**Daphnia magna APZ42_019355 – Heat shock protein 83**

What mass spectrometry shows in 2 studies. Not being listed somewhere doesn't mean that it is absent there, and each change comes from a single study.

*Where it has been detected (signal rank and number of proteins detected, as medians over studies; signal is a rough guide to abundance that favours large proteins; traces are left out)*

• whole organism — no. 82 of 2300 (1 study)
• gut — no. 250 of 5000 (1 study)
• whole body — no. 280 of 4400 (1 study)